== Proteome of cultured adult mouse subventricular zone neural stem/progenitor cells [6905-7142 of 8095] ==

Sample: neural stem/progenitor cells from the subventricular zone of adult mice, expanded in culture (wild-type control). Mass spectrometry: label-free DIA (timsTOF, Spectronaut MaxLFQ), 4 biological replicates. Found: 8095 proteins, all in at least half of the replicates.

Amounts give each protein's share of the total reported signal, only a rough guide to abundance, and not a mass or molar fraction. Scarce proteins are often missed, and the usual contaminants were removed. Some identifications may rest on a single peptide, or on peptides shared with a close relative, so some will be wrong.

Mknk1 [2.5 ppm]
Hacd2 [2.5 ppm]
Ccnt2 [2.5 ppm]
Dnal1 [2.5 ppm]
Sdhaf4 [2.5 ppm]
Tk2 [2.5 ppm]
Kcnma1 [2.5 ppm]
Rnf130 [2.5 ppm]
Tmem138 [2.5 ppm]
Nos1ap [2.5 ppm, seen in 3 of 4]
Ttyh2 [2.5 ppm]
Cdk8 [2.5 ppm]
Snx13 [2.5 ppm]
H6pd [2.5 ppm]
Srxn1 [2.5 ppm]
E2f6 [2.5 ppm]
Rad51ap1 [2.5 ppm]
Cebpzos [2.5 ppm]
Nrn1 [2.5 ppm]
Casp8ap2 [2.5 ppm]
Mid2 [2.5 ppm]
Ormdl1 [2.5 ppm]
Cebpg [2.5 ppm]
Snx30 [2.5 ppm]
Ctnnal1 [2.5 ppm]
Casp8 [2.5 ppm]
Kat5 [2.5 ppm]
Emx2 [2.5 ppm]
Tpk1 [2.4 ppm]
Arrb1 [2.4 ppm]
Creb5 [2.4 ppm]
Ric8b [2.4 ppm]
Rpp21 [2.4 ppm]
Clk2 [2.4 ppm]
Cir1 [2.4 ppm]
Kiaa1328 [2.4 ppm]
Cdc42ep3 [2.4 ppm]
Cdc42se1 [2.4 ppm]
Uqcc3 [2.4 ppm]
Adgrl1 [2.4 ppm]
Usp6nl [2.4 ppm]
Adamts1 [2.4 ppm]
Dnajc19 [2.4 ppm]
Adgrv1 [2.4 ppm]
Pla2g7 [2.4 ppm]
Rap1gap2 [2.4 ppm]
Bmpr1a [2.4 ppm]
Caap1 [2.4 ppm]
Ccnd3 [2.4 ppm]
Klhl1 [2.4 ppm]
Tmem94 [2.4 ppm]
Cby1 [2.4 ppm]
Cspp1 [2.4 ppm]
Rxrb [2.3 ppm]
Znf691 [2.3 ppm]
Rrm2b [2.3 ppm]
Bcas1 [2.3 ppm]
Rcbtb1 [2.3 ppm]
Myl6b [2.3 ppm]
Arl2bp [2.3 ppm]
Pms2 [2.3 ppm]
Cachd1 [2.3 ppm]
Rnf146 [2.3 ppm]
Brsk1 [2.3 ppm]
Gxylt1 [2.3 ppm]
Maf1 [2.3 ppm]
Nat9 [2.3 ppm]
Flrt3 [2.3 ppm]
Ppp1r13l [2.3 ppm]
Hmgn1 [2.3 ppm]
Sppl2a [2.3 ppm]
Fbrs [2.3 ppm]
Spata13 [2.3 ppm]
Cln8 [2.3 ppm]
Rwdd2b [2.3 ppm]
Tmem131l [2.3 ppm]
Dnajc18 [2.3 ppm]
Brinp2 [2.3 ppm]
Vsig10 [2.3 ppm]
Ss18 [2.3 ppm]
Sos2 [2.3 ppm]
Dffa [2.3 ppm]
Ero1b [2.3 ppm]
Xpc [2.3 ppm]
Cep78 [2.3 ppm]
Rnf157 [2.3 ppm]
Slc30a5 [2.3 ppm]
Adgra3 [2.3 ppm]
Stmn3 [2.3 ppm]
Pfkfb2 [2.3 ppm]
Setd1b [2.2 ppm]
Ift70b [2.2 ppm]
Gng5 [2.2 ppm]
Spata6 [2.2 ppm]
B4galt3 [2.2 ppm]
Ubxn2b [2.2 ppm]
Cyp2f2 [2.2 ppm, seen in 3 of 4]
Atp2b4 [2.2 ppm]
Ndn [2.2 ppm]
Tmem97 [2.2 ppm]
Agtrap [2.2 ppm]
Sft2d3 [2.2 ppm]
Plekhm1 [2.2 ppm]
Irf2 [2.2 ppm]
Ccne1 [2.2 ppm]
Tbc1d20 [2.2 ppm]
Tmem143 [2.2 ppm]
Ska1 [2.2 ppm]
Rnf216 [2.2 ppm]
Fkrp [2.2 ppm]
Fut9 [2.2 ppm]
Tmem223 [2.2 ppm]
Selenok [2.2 ppm]
Asxl1 [2.2 ppm]
Bcar3 [2.2 ppm]
Mcts2 [2.2 ppm]
Coprs [2.2 ppm]
Piezo1 [2.2 ppm]
Rmi2 [2.2 ppm]
Mfhas1 [2.2 ppm]
Fzr1 [2.2 ppm]
Mgat4b [2.2 ppm]
Wrap73 [2.2 ppm]
Rnf123 [2.2 ppm]
Eif4ebp1 [2.2 ppm]
Plxnd1 [2.2 ppm]
Mterf1b/Mterf1a [2.2 ppm]
Poc1a [2.2 ppm]
Stard10 [2.2 ppm]
Tfe3 [2.1 ppm]
Habp4 [2.1 ppm]
Cast [2.1 ppm]
Pcgf6 [2.1 ppm]
Znf511 [2.1 ppm]
Raet1e [2.1 ppm]
Ankle1 [2.1 ppm]
Otud3 [2.1 ppm]
Tbc1d8 [2.1 ppm]
Dpp7 [2.1 ppm]
Cab39l [2.1 ppm]
Lipt1 [2.1 ppm]
Ccdc85b [2.1 ppm]
Evc [2.1 ppm]
Uvssa [2.1 ppm]
Cry2 [2.1 ppm]
Trim26 [2.1 ppm]
Zbtb7b [2.1 ppm]
Lrrc46 [2.1 ppm]
Pcdh19 [2.1 ppm]
Phf20l1 [2.1 ppm]
Zbtb14 [2.1 ppm]
Mcm10 [2.1 ppm]
Pyroxd1 [2.1 ppm]
Siva1 [2.1 ppm]
Senp2 [2.1 ppm]
Wfs1 [2.1 ppm]
Tead2 [2.1 ppm]
Lmbrd1 [2.1 ppm]
Gigyf1 [2.1 ppm]
Gstt3 [2.1 ppm]
Ogg1 [2.1 ppm]
Zdhhc18 [2.1 ppm]
Abraxas1 [2.1 ppm]
Gdpd5 [2.1 ppm]
Klhl12 [2.1 ppm]
Znf652 [2.1 ppm]
Ark2n [2.1 ppm]
Spred1 [2.1 ppm]
Fam174b [2.1 ppm]
Zcchc4 [2.1 ppm]
Bcor [2 ppm]
Cacng8 [2 ppm]
Cbx6 [2 ppm]
Nr1d1 [2 ppm]
Slc25a36 [2 ppm]
Bach1 [2 ppm]
Uncharacterized protein C19orf47 homolog (Q8R3Y5) [2 ppm]
Pex16 [2 ppm]
Mrnip [2 ppm]
Btbd10 [2 ppm]
Nckap5l [2 ppm]
Osbpl5 [2 ppm]
Xpa [2 ppm]
Coa6 [2 ppm]
Hrob [2 ppm]
Dcaf11 [2 ppm]
Cdk14 [2 ppm]
Mapk6 [2 ppm]
Tspyl1 [2 ppm]
Ppp1r16a [2 ppm]
Tmem267 [2 ppm]
Klc3 [2 ppm]
Topors [2 ppm]
Acsm3 [2 ppm]
Rhoq [2 ppm]
Fxyd6 [2 ppm]
Pacs2 [2 ppm]
Zzz3 [2 ppm]
Zfp26 [2 ppm]
Rad54l [2 ppm]
Zbtb11 [2 ppm]
Raet1d [2 ppm]
Ndufaf8 [2 ppm]
Zc3h12c [2 ppm]
Prkx [2 ppm]
Cybc1 [2 ppm]
Neu1 [2 ppm]
Wasf3 [2 ppm]
Hemk1 [2 ppm]
Cpne7 [2 ppm]
Syt7 [2 ppm]
Hunk [2 ppm, seen in 3 of 4]
Sorl1 [2 ppm]
Paip2b [2 ppm]
Spred2 [1.9 ppm]
Cenpi [1.9 ppm]
Gfod2 [1.9 ppm]
Ankh [1.9 ppm]
Tfeb [1.9 ppm]
Mus81 [1.9 ppm]
Lgals8 [1.9 ppm]
Mob3b [1.9 ppm]
Gas2l1 [1.9 ppm]
Uqcc4 [1.9 ppm]
Alg13 [1.9 ppm]
Mfsd1 [1.9 ppm]
Rnf149 [1.9 ppm]
Ccnl1 [1.9 ppm]
Gtdc1 [1.9 ppm]
Dusp10 [1.9 ppm]
Cep152 [1.9 ppm]
Cnep1r1 [1.9 ppm]
S1pr1 [1.9 ppm]
Dusp22 [1.9 ppm]
Ptpdc1 [1.9 ppm]
Cdr2 [1.9 ppm]
Niban2 [1.9 ppm]
Rnf11 [1.9 ppm]